Plasmodium falciparum GTP cyclohydrolase 1 (PF3D7_1224000)

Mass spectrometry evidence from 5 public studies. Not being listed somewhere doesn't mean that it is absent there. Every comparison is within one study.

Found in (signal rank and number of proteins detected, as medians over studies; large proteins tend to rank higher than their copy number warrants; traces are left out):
* gametocytes: rank 470 of 4300 (1 study)
* asexual blood stage (Plasmodium falciparum with Homo sapiens): rank 660 of 5900 (1 study)
* cultured cells (Plasmodium falciparum with Homo sapiens): rank 580 of 2500 (1 study)
* cultured cells: rank 910 of 3800 (2 studies, 690 to 1100)

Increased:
* GID2 knockout vs wild type — Plasmodium falciparum parasites in cultured human red blood cells, whole cell lysate — 2.6× (n=5)

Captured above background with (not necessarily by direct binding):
* PhIL1-BirA-GFP with biotin vs wild-type 3D7 with biotin — streptavidin pull-downs from Plasmodium falciparum PfPhIL1-BirA-GFP blood-stage parasites vs streptavidin pull-downs from Plasmodium falciparum 3D7 blood-stage parasites — 3.5× (n=2)
* PhIL1-BirA-GFP with biotin vs wild-type 3D7 with biotin — streptavidin pull-downs from Plasmodium falciparum PfPhIL1-BirA-GFP blood-stage parasites, biotinylated peptide eluate vs streptavidin pull-downs from Plasmodium falciparum 3D7 blood-stage parasites, biotinylated peptide eluate — 4.3× (n=2)